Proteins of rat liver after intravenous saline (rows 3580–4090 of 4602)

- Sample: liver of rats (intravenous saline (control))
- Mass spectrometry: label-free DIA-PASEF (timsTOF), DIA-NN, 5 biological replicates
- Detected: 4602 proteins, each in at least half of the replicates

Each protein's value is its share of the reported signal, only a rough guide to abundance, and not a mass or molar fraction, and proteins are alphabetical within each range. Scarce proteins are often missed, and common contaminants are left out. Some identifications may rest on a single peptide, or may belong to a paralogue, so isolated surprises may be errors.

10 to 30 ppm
- Phosphatidylcholine translocator ABCB4 (Abcb4)
- 1-acylglycerol-3-phosphate O-acyltransferase ABHD5 (Abhd5)
- 3-ketoacyl-CoA thiolase B, peroxisomal (Acaa1b)
- Adam9
- ADP-ribosylhydrolase ARH1 (Adprh)
- Agpat2
- Akap9
- Akr1b8
- 5-aminolevulinate synthase, non-specific, mitochondrial (Alas1)
- Dol-P-Glc:Glc(2)Man(9)GlcNAc(2)-PP-Dol alpha-1,2-glucosyltransferase (Alg10b)
- Alkaline phosphatase, tissue-nonspecific isozyme (Alpl)
- Anapc7
- Angel2
- Ankrd27
- Ano6
- Ap1s1
- AP-3 complex subunit mu-2 (Ap3m2)
- Apolipoprotein C-IV (Apoc4)
- Brefeldin A-inhibited guanine nucleotide-exchange protein 1 (Arfgef1)
- Activating signal cointegrator 1 complex subunit 3 (Ascc3)
- Ubiquitin-like protein ATG12 (Atg12)
- Atg2b
- Cysteine protease ATG4B (Atg4b)
- Autophagy protein 5 (Atg5)
- Atp6v1g1
- Bcap29
- B-cell lymphoma/leukemia 10 (Bcl10)
- Bicd2
- Bmp2k
- Voltage-dependent calcium channel subunit alpha-2/delta-1 (Cacna2d1)
- Cell adhesion molecule 1 (Cadm1)
- Cullin-associated NEDD8-dissociated protein 2 (Cand2)
- Calpain-5 (Capn5)
- Histone-arginine methyltransferase CARM1 (Carm1)
- Caspase-1 (Casp1)
- Carbonyl reductase [NADPH] 3 (Cbr3)
- Coiled-coil and C2 domain-containing protein 1B (Cc2d1b)
- Ccm2
- CD82 antigen (Cd82)
- Cdc42ep4
- Cyclin-dependent kinase 4 (Cdk4)
- CCAAT/enhancer-binding protein beta (Cebpb)
- Cemip2
- Chd2
- Chd9
- Choline kinase alpha (Chka)
- Rab proteins geranylgeranyltransferase component A 1 (Chm)
- Charged multivesicular body protein 3 (Chmp3)
- Beta-chimaerin (Chn2)
- Chuk
- Cideb
- Ckap5
- Claudin-3 (Cldn3)
- Clec14a
- Chloride intracellular channel protein 2 (Clic2)
- Cmpk2
- Cap-specific mRNA (nucleoside-2'-O-)-methyltransferase 1 (Cmtr1)
- Cox15
- Carboxypeptidase N catalytic chain (Cpn1)
- Carnitine O-acetyltransferase (Crat)
- Dihydropyrimidinase-related protein 1 (Crmp1)
- Peroxisomal carnitine O-octanoyltransferase (Crot)
- Crtapl1
- Cryzl1
- Ctla2a
- Beta-catenin-like protein 1 (Ctnnbl1)
- Spliceosome-associated protein CWC15 homolog (Cwc15)
- NADH-cytochrome b5 reductase 1 (Cyb5r1)
- Cytochrome b-245 chaperone 1 (Cybc1)
- Cyp2ab1
- Cyp4f39
- Disabled homolog 2 (Dab2)
- Death-associated protein kinase 3 (Dapk3)
- Dehydrogenase/reductase SDR family member 7B (Dhrs7b)
- Dhx58
- Dipk2a
- Dis3
- H/ACA ribonucleoprotein complex subunit DKC1 (Dkc1)
- DnaJ homolog subfamily C member 2 (Dnajc2)
- Deoxyribonuclease-2-alpha (Dnase2)
- Dock1
- Dock7
- 2-(3-amino-3-carboxypropyl)histidine synthase subunit 2 (Dph2)
- Protein C-mannosyl-transferase DPY19L1 (Dpy19l1)
- Dtymk
- Decapping and exoribonuclease protein (Dxo)
- Dynein light chain 2, cytoplasmic (Dynll2)
- Efr3a
- Eif1ax
- Eif3m
- Eif4g3
- Eukaryotic translation initiation factor 5A-1 (Eif5a)
- Elongin-C (Eloc)
- Embigin (Emb)
- Eng
- Enpp4
- ENSRNOG00000043149
- ENSRNOG00000048371
- ENSRNOG00000051196
- Mammalian ependymin-related protein 1 (Epdr1)
- Ercc2
- Exog
- 40-kDa huntingtin-associated protein (F8a1)
- Fam20b
- Protein FAM210A (Fam210a)
- Fbxo22
- Fhl3
- Fibp
- Flotillin-1 (Flot1)
- Fpgs
- Fascin (Fscn1)
- Fundc2
- Gatb
- Lysophospholipase D GDPD1 (Gdpd1)
- ARF GTPase-activating protein GIT1 (Git1)
- ARF GTPase-activating protein GIT2 (Git2)
- Gltpd2
- Glia maturation factor gamma (Gmfg)
- Guanine nucleotide-binding protein G(o) subunit alpha (Gnao1)
- Gpc4
- Glycerophosphocholine phosphodiesterase GPCPD1 (Gpcpd1)
- Glutamate-rich WD repeat-containing protein 1 (Grwd1)
- Glycogen synthase kinase-3 beta (Gsk3b)
- Guanylate cyclase soluble subunit alpha-1 (Gucy1a1)
- Guanylate cyclase soluble subunit alpha-2 (Gucy1a2)
- Gzma
- Factor VII-activating protease (Habp2)
- Hacd2
- Histone deacetylase 1 (Hdac1)
- Heatr5a
- Hereditary hemochromatosis protein homolog (Hfe)
- Hip1r
- Hist1h1d
- Hexokinase-3 (Hk3)
- Hmg20b
- 17-beta-hydroxysteroid dehydrogenase type 6 (Hsd17b6)
- Heat shock 70 kDa protein 4L (Hspa4l)
- Huntingtin (Htt)
- Hypk
- Ibtk
- Icam2
- Probable gluconokinase (Idnk)
- Ifi35
- Ift20
- Insulin-like growth factor-binding protein 4 (Igfbp4)
- Interleukin-1 receptor antagonist protein (Il1rn)
- Phosphatidylinositol 3,4,5-trisphosphate 5-phosphatase 1 (Inpp5d)
- Ints13
- Ipo7
- Probable E3 ubiquitin-protein ligase IRF2BPL (Irf2bpl)
- Irf3
- Irf6
- Pre-mRNA-splicing factor ISY1 homolog (Isy1)
- T-cell immunomodulatory protein (Itfg1)
- Kdsr
- Klc2
- Ragulator complex protein LAMTOR3 (Lamtor3)
- Leucine carboxyl methyltransferase 1 (Lcmt1)
- Lemd2
- Protein lin-7 homolog A (Lin7a)
- LOC100911440
- LOC100911713
- LOC100912534
- LOC103690015
- Lsm1
- Leucine zipper transcription factor-like protein 1 (Lztfl1)
- Macoilin (Maco1)
- Mapkapk2
- Mannan-binding lectin serine protease 2 (Masp2)
- Mboat7l1
- Histidine protein methyltransferase 1 homolog (Mettl18)
- Mettl9
- Mitofusin-1 (Mfn1)
- Mgat4b
- Ubiquitin carboxyl-terminal hydrolase MINDY-1 (Mindy1)
- Mpo
- Myosin phosphatase Rho-interacting protein (Mprip)
- Large ribosomal subunit protein uL22m (Mrpl22)
- Mrpl51
- Mrpl55
- Mrpl57
- Mrps17
- Mrps2
- Small ribosomal subunit protein mS26 (Mrps26)
- Small ribosomal subunit protein uS7m (Mrps7)
- Mrps9
- Msr1
- Mtmr2
- Mul1
- Unconventional myosin-Ie (Myo1e)
- Nars2
- Nuclear cap-binding protein subunit 2 (Ncbp2)
- Nicastrin (Ncstn)
- NADH dehydrogenase [ubiquinone] 1 alpha subcomplex subunit 10, mitochondrial (Ndufa10)
- Ndufs5
- Nedd4l
- Merlin (Nf2)
- Nfib
- Nfxl1
- Noc2l
- Nod1
- Nucleolar protein 58 (Nop58)
- Neurogenic locus notch homolog protein 2 (Notch2)
- Mineralocorticoid receptor (Nr3c2)
- Nrbp2
- Nt5c3a
- Bis(5'-nucleosyl)-tetraphosphatase [asymmetrical] (Nudt2)
- Nuclear pore complex protein Nup107 (Nup107)
- Nup188
- Nucleoporin NUP35 (Nup35)
- Nup43
- Calcium release-activated calcium channel protein 1 (Orai1)
- Platelet-activating factor acetylhydrolase IB subunit alpha2 (Pafah1b2)
- Paxbp1
- Paxx
- Pbdc1
- Choline-phosphate cytidylyltransferase A (Pcyt1a)
- Programmed cell death protein 4 (Pdcd4)
- cGMP-dependent 3',5'-cyclic phosphodiesterase (Pde2a)
- Platelet-derived growth factor receptor beta (Pdgfrb)
- Pdpr
- Pdzd8
- Astrocytic phosphoprotein PEA-15 (Pea15)
- Platelet factor 4 (Pf4)
- Phosphatidylinositol 3-kinase C2 domain-containing subunit gamma (Pik3c2g)
- Serine/threonine-protein kinase N2 (Pkn2)
- 1-phosphatidylinositol 4,5-bisphosphate phosphodiesterase delta-1 (Plcd1)
- Pld4
- Pleckstrin (Plek)
- Procollagen-lysine,2-oxoglutarate 5-dioxygenase 1 (Plod1)
- Plxnd1
- GDP-fucose protein O-fucosyltransferase 1 (Pofut1)
- Peptidyl-prolyl cis-trans isomerase-like 3 (Ppil3)
- Ppip5k2
- Ppp6r2
- Pptc7
- Ppwd1
- Prolyl endopeptidase-like (Prepl)
- Prorsd1
- Prox1
- Proz
- Prpf4b
- 26S proteasome non-ATPase regulatory subunit 10 (Psmd10)
- Ptar1
- Tyrosine-protein phosphatase non-receptor type 1 (Ptpn1)
- Receptor-type tyrosine-protein phosphatase C (Ptprc)
- Ptrh2
- Pus10
- Pycard
- Qtrt2
- Ras-related protein Rab-13 (Rab13)
- Ras-related protein Rab-4B (Rab4b)
- Ras-related protein Rab-8B (Rab8b)
- Rabgap1
- Rad21
- Ankycorbin (Rai14)
- Rars2
- Ras GTPase-activating protein 1 (Rasa1)
- Ras association domain-containing protein 6 (Rassf6)
- Rbfa
- Reticulocalbin-3 (Rcn3)
- Rcsd1
- RGD1305178
- Rhomboid-related protein 4 (Rhbdd1)
- Rho-related GTP-binding protein RhoB (Rhob)
- Ribosomal oxygenase 1 (Riox1)
- Receptor-interacting serine/threonine-protein kinase 3 (Ripk3)
- Rmc1
- Rnf31
- Large ribosomal subunit protein uL24 (Rpl26)
- Rpp30
- Rps6ka4
- Rptor
- Rrm2b
- Protein RUFY3 (Rufy3)
- Retinoic acid receptor RXR-alpha (Rxra)
- Sat2
- N-terminal kinase-like protein (Scyl1)
- Syndecan-1 (Sdc1)
- Sdk2
- Sec61a2
- Sphingosine-1-phosphate phosphatase 1 (Sgpp1)
- Protein Shroom2 (Shroom2)
- Src kinase-associated phosphoprotein 2 (Skap2)
- Slain2
- Mitochondrial adenyl nucleotide antiporter SLC25A25 (Slc25a25)
- Choline transporter-like protein 1 (Slc44a1)
- Smarcc1
- Smarcc2
- Sntb1
- Snx13
- Snx18
- Sequestosome-1 (Sqstm1)
- Srsf11
- Serine/arginine-rich splicing factor 9 (Srsf9)
- Srxn1
- Stac3
- Signal transducing adapter molecule 2 (Stam2)
- STAM-binding protein (Stambp)
- Stat6
- Serine/threonine-protein kinase 3 (Stk3)
- Stradb
- Strn4
- Syntaxin-8 (Stx8)
- Supt6h
- Synaptogyrin-1 (Syngr1)
- Tab1
- Tars
- Tbc1d24
- Tbc1d5
- Tubulin-specific chaperone cofactor E-like protein (Tbcel)
- Testin (Tes)
- TGF-beta receptor type-2 (Tgfbr2)
- Thnsl1
- Bax inhibitor 1 (Tmbim6)
- Transmembrane protein 150A (Tmem150a)
- Transmembrane protein 245 (Tmem245)
- Tmem70
- Tmprss6
- Tumor necrosis factor receptor superfamily member 1A (Tnfrsf1a)
- EKC/KEOPS complex subunit Tprkb (Tprkb)
- Protein-tyrosine sulfotransferase 2 (Tpst2)
- Trappc6b
- Trappc9
- Trim47
- Trip6
- Trmt13
- Mitochondrial tRNA-specific 2-thiouridylase 1 (Trmu)
- Tsr1
- U5 small nuclear ribonucleoprotein TSSC4 (Tssc4)
- Tubulin--tyrosine ligase (Ttl)
- Txlna
- Uap1l1
- Ubiquitin-ribosomal protein eL40 fusion protein (Uba52)
- Ubap2
- Ubr2
- Upf2
- Ubiquitin carboxyl-terminal hydrolase 16 (Usp16)
- Usp25
- Usp8
- Vesicle-associated membrane protein 3 (Vamp3)
- Vamp4
- Vav2
- Very low-density lipoprotein receptor (Vldlr)
- Vnn1
- Vacuolar protein-sorting-associated protein 25 (Vps25)
- Vacuolar protein sorting-associated protein 28 homolog (Vps28)
- Vps53
- WASH complex subunit 1 (Washc1)
- WD repeat-containing protein 26 (Wdr26)
- Wdr37
- WD repeat-containing protein 44 (Wdr44)
- DNA repair protein XRCC1 (Xrcc1)
- Xrcc6
- Transcriptional coactivator YAP1 (Yap1)
- Zinc finger and BTB domain-containing protein 7A (Zbtb7a)
- Zfp330
- Zfp598
- Zfyve1
- Zinc finger FYVE domain-containing protein 21 (Zfyve21)
- Zinc fingers and homeoboxes protein 2 (Zhx2)

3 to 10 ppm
- Abca1
- Palmitoyl-protein thioesterase ABHD10, mitochondrial (Abhd10)
- Ankyrin repeat and BTB/POZ domain-containing protein 1 (Abtb1)
- Acyl-CoA-binding domain-containing protein 6 (Acbd6)
- Tartrate-resistant acid phosphatase type 5 (Acp5)
- Fatty acid CoA ligase Acsl3 (Acsl3)
- Protein argonaute-2 (Ago2)
- Aldo-keto reductase family 1 member C18 (Akr1c18)
- Ankyrin-3 (Ank3)
- Apolipoprotein M (Apom)
- Apon
- Arhgef26
- Arl6
- ADP-ribosylation factor-like protein 6-interacting protein 4 (Arl6ip4)
- Aspartoacylase (Aspa)
- Sarcoplasmic/endoplasmic reticulum calcium ATPase 3 (Atp2a3)
- Dehydrogenase/reductase SDR family member 6 (Bdh2)
- BRO1 domain-containing protein BROX (Brox)
- Biotinidase (Btd)
- Soluble calcium-activated nucleotidase 1 (Cant1)
- Caskin2
- Caspase-8 (Casp8)
- Coiled-coil domain-containing protein 32 (Ccdc32)
- Coiled-coil domain-containing protein 43 (Ccdc43)
- Chchd5
- Chtopl1
- Churc1
- Collagen alpha-1(XII) chain (Col12a1)
- Cox20
- Casein kinase I isoform alpha (Csnk1a1)
- Homeobox protein cut-like 1 (Cux1)
- Steroid 17-alpha-hydroxylase/17,20 lyase (Cyp17a1)
- Dhrs13
- Dpp8
- Elmo2
- ENSRNOG00000058824
- Epb42
- Ephrin type-A receptor 3 (Epha3)
- Ephb4
- Exoc6b
- Fbf1
- F-box/LRR-repeat protein 20 (Fbxl20)
- Formin-binding protein 1 (Fnbp1)
- Frg1
- FERM domain-containing protein 8 (Frmd8)
- Gamma-aminobutyric acid receptor-associated protein-like 2 (Gabarapl2)
- Gba
- Non-lysosomal glucosylceramidase (Gba2)
- Get4
- Glial fibrillary acidic protein (Gfap)
- Phosphatidylinositol-glycan-specific phospholipase D (Gpld1)
- Gpx7
- Hbq1b
- Tyrosine-protein kinase HCK (Hck)
- Hepatoma-derived growth factor-related protein 2 (Hdgfl2)
- Homer protein homolog 3 (Homer3)
- Hrc
- Gamma-interferon-inducible lysosomal thiol reductase (Ifi30)
- Importin-13 (Ipo13)
- IQ motif and SEC7 domain-containing protein 1 (Iqsec1)
- Isochorismatase domain-containing protein 2 (Isoc2)
- Inositol 1,4,5-trisphosphate-gated calcium channel ITPR1 (Itpr1)
- Inositol 1,4,5-trisphosphate-gated calcium channel ITPR2 (Itpr2)
- Kpna3
- Protein KTI12 homolog (Kti12)
- Hormone-sensitive lipase (Lipe)
- Lethal(2) giant larvae protein homolog 1 (Llgl1)
- LOC100911305
- LOC103690108
- LOC500956
- Lpgat1
- Limbic system-associated membrane protein (Lsamp)
- Map2k3
- MAP7 domain-containing protein 1 (Map7d1)
- Male-enhanced antigen 1 (Mea1)
- Med6
- Mnda
- Mrps11
- Mrps18b
- Mrps24
- Mtnd1
- Mtx3
- Ndufab1
- Nub1
- Oard1
- Phosphofurin acidic cluster sorting protein 1 (Pacs1)
- Serine/threonine-protein kinase PAK 1 (Pak1)
- Papss1
- Pde6d
- Pyridoxal kinase (Pdxk)
- Peak1
- Phykpl
- Pign
- GPI alpha-1,4-mannosyltransferase I, stabilizing subunit (Pigx)
- Serine/threonine-protein phosphatase PP1-gamma catalytic subunit (Ppp1cc)
- Ppp4r3a
- Pre-mRNA-splicing factor 38B (Prpf38b)
- PC4 and SFRS1-interacting protein (Psip1)
- Pym1
- R3hdm2
- Rab-3A-interacting protein (Rab3ip)
- Ras-related protein Rab-4A (Rab4a)
- Rabgap1l
- Ribonucleoprotein PTB-binding 1 (Raver1)
- RGD1310429
- RGD1559896
- Rin3
- RING finger protein 39 (Rnf39)
- E3 ubiquitin-protein ligase BRE1B (Rnf40)
- Rngtt
- Rpp25l
- Small ribosomal subunit protein uS13 (Rps18)
- Rano class II histocompatibility antigen, B-1 beta chain (RT1-Bb)
- RWD domain-containing protein 1 (Rwdd1)
- RWD domain-containing protein 4 (Rwdd4)
- Sphingosine 1-phosphate receptor 1 (S1pr1)
- Syntenin-1 (Sdcbp)
- Serf1
- Sh3d19
- Solute carrier family 38 member 10 (Slc38a10)
- Slc4a1ap
- Smyd5
- Vacuolar-sorting protein SNF8 (Snf8)
- Sortilin (Sort1)
- Spen
- Serine palmitoyltransferase 2 (Sptlc2)
- Splicing regulatory glutamine/lysine-rich protein 1 (Srek1)
- Srpk1
- Srsf10
- Serine/threonine-protein kinase 24 (Stk24)
- Stathmin (Stmn1)
- Svil
- Tyrosine-protein kinase SYK (Syk)
- Tbc1d10a
- Transcription elongation factor, mitochondrial (Tefm)
- Thbd
- Transmembrane emp24 domain-containing protein 3 (Tmed3)
- Tmem62
- Mitochondrial import receptor subunit TOM22 homolog (Tomm22)
- Tradd
- Trmt1
- Transient receptor potential cation channel subfamily M member 1 (Trpm1)
- Tsukushi (Tsku)
- Tstd3
- Tubb1
- Ubiquitin-conjugating enzyme E2 D3 (Ube2d3)
- Protein YIF1B (Yif1b)
- Ythdf1
- Zc3h4
- AN1-type zinc finger protein 6 (Zfand6)